== Trypanosoma cruzi Small GTP-binding protein Rab18, putative (Tc00.1047053508837.74) ==

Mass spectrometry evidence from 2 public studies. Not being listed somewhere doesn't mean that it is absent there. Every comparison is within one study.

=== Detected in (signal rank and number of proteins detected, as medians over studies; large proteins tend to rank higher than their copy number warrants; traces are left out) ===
* amastigotes	#520 of 4700 (1 study)
* trypomastigotes	#590 of 3400 (1 study)
* epimastigotes	#1500 of 7500 (1 study)
* cultured cells	#1200 of 3200 (1 study)
* cultured cells (Trypanosoma cruzi with Rattus norvegicus)	#1600 of 3100 (1 study)

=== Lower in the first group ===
* Trypanosoma cruzi Sylvio X10 metacyclic trypomastigotes purified from culture vs Trypanosoma cruzi Sylvio X10 epimastigotes from axenic culture | metacyclic trypomastigotes vs epimastigotes | 1.4x (n=4)
* Trypanosoma cruzi Sylvio X10 amastigotes purified from infected H9-C2 cardiomyocyte cultures vs Trypanosoma cruzi Sylvio X10 epimastigotes from axenic culture | amastigotes vs epimastigotes | 1.6x (n=4)
* Trypanosoma cruzi Sylvio X10 cell culture-derived trypomastigotes from infected H9-C2 cardiomyocyte cultures vs Trypanosoma cruzi Sylvio X10 epimastigotes from axenic culture | cell-derived trypomastigotes vs epimastigotes | 1.5x (n=4)